Outer membrane efflux protein (PP_0805), Pseudomonas putida

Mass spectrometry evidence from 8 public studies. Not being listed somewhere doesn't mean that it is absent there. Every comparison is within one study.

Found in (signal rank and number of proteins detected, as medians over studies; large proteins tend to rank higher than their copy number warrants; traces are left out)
- cultured cells	no. 1100 of 2000 (8 studies, middle half 960 to 1300)

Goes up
- Pseudomonas putida KT2440 wild-type strain cultures; acetate vs glucose as carbon source: 6.4x (n=3)

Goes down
- engineered Pseudomonas putida KT2440 strain 2162 cells; gacA deletion vs parent strain: quantified only in parent 2162 (n=4)
- rhamnolipid-producing Pseudomonas putida JAG1 (KT2440 derivative) cells grown in M9 mineral medium; acetate vs glucose as sole carbon source: 1.7x (n=5)